BT_3305 – Fructokinase, Bacteroides thetaiotaomicron

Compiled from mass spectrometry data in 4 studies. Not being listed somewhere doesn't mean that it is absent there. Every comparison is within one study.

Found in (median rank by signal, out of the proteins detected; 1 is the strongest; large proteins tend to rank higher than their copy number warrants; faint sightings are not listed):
- cultured cells	#720 of 2000 (3 studies, 620 to 1100)
- cultured cells (Bacteroides thetaiotaomicron with Agathobacter rectalis)	#740 of 2000 (1 study)

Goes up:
- Bacteroides thetaiotaomicron VPI-5482 cultures in minimal medium | egg-white protein vs glucose as sole carbon source | 4.9× (n=3)
- Bacteroides thetaiotaomicron VPI-5482 cultures in minimal medium | mucin vs glucose as sole carbon source | 4.8× (n=3)
- Bacteroides thetaiotaomicron VPI-5482 cultures in minimal medium | soy protein vs glucose as sole carbon source | 5.9× (n=3)